**RPS6A (Small ribosomal subunit protein eS6z), Arabidopsis thaliana**

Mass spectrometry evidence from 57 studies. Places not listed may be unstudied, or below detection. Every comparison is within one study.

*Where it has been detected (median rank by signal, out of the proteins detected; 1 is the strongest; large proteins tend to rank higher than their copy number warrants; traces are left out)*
* mature pollen | rank 140 of 3700 (1 study)
* embryo | rank 98 of 1900 (1 study)
* root | rank 260 of 6600 (5 studies, 69 to 2100)
* seedling (Arabidopsis thaliana with Actinacidiphila bryophytorum) | rank 180 of 2400 (1 study)
* seedling (Arabidopsis thaliana with Actinacidiphila cocklensis) | rank 220 of 2400 (1 study)
* seedling | rank 490 of 3900 (16 studies, middle half 320 to 700)
* rosette | rank 470 of 3100 (4 studies, 120 to 1200)
* cell suspension culture | rank 600 of 4800 (1 study)
* cultured cells | rank 520 of 3500 (3 studies, 240 to 1000)
* seed | rank 650 of 4600 (2 studies, 430 to 870)
* dry seed | rank 530 of 2800 (1 study)
* shoot | rank 790 of 4400 (5 studies, 360 to 1900)
* whole plant | rank 910 of 4600 (5 studies, 82 to 1300)
* leaf | rank 700 of 2700 (12 studies, middle half 360 to 960)
* leaf epidermis (Arabidopsis thaliana with Fusarium graminearum) | rank 1200 of 3600 (1 study)
* leaf epidermis | rank 1600 of 3700 (1 study)

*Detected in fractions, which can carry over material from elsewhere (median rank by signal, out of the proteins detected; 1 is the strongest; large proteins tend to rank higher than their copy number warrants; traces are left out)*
* cultured cells, clathrin-coated vesicles | rank 120 of 3400 (1 study)
* leaf, membranes | rank 280 of 2000 (2 studies, 160 to 410)
* root, plasma membrane | rank 480 of 4800 (1 study)
* inflorescence, nuclei-enriched extract | rank 420 of 3200 (1 study)

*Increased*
* leaves of hydroponically grown Arabidopsis thaliana plants carrying dexamethasone-inducible HvCKX2 (DEX:CKX); cold (5 °C, 7 days) at low light vs 20 °C at standard light, both with dexamethasone: 3.7×
* seeds of Arabidopsis thaliana Col-0; 48 h vs 26 h after imbibition: 3.1× (n=3)

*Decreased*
* 6-day-old Arabidopsis thaliana gun1-102 mutant seedlings; lincomycin vs untreated, in gun1-102 mutant: 1.6× (n=3)
* Arabidopsis thaliana plants; nitrogen starvation vs control with nitrogen, in atg7 knockout: 1.7× (n=4)

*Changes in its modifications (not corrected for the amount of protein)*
* S237 phosphorylation (O48549): Arabidopsis thaliana suspension cell cultures; phosphate vs phosphate-starved: 3.6× lower (n=4)
* S237 phosphorylation (O48549): Arabidopsis thaliana suspension cell cultures; phosphite vs phosphate-starved: 3.6× higher (n=3)
* S237 phosphorylation (O48549): Arabidopsis thaliana suspension cell cultures; phosphate vs phosphite: 14× lower (n=3)
* S240 phosphorylation (O48549): Arabidopsis thaliana suspension cell cultures; phosphite vs phosphate-starved: 3.4× higher (n=3)
* S240 phosphorylation (O48549): Arabidopsis thaliana suspension cell cultures; phosphate vs phosphite: 11× lower (n=3)
* S240 phosphorylation (O48549): rosettes of Arabidopsis thaliana plants; ZT12 vs ZT0 in wild type: 110× higher (n=4)
* S241 phosphorylation (O48549): Arabidopsis thaliana suspension cell cultures; phosphite vs phosphate-starved: 3.6× higher (n=3)
* S241 phosphorylation (O48549): Arabidopsis thaliana suspension cell cultures; phosphate vs phosphite: 5.8× lower (n=3)
* T249 phosphorylation (O48549): Arabidopsis thaliana suspension cell cultures; phosphite vs phosphate-starved: 3.5× higher (n=3)